L-lactate dehydrogenase (Cytochrome) (RHTO_02605) in Rhodotorula toruloides [M7WJJ6]

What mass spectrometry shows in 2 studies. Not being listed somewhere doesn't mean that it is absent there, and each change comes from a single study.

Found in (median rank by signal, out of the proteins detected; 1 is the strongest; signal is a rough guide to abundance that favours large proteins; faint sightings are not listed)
  cultured cells | #1700 of 3000 (2 studies, 1500 to 2000)

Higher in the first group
  Rhodotorula toruloides CBS 14 cells grown in batch bioreactor cultures under nitrogen limitation; xylose vs glucose as sole carbon source: 2x (n=3)

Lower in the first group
  Rhodotorula toruloides cells grown on xylose in batch bioreactors; 120 h stationary phase vs 48 h exponential phase: 2.5x (n=3)
  Rhodotorula toruloides cells grown on xylose in batch bioreactors; 168 h late stationary phase vs 48 h exponential phase: 2.1x (n=3)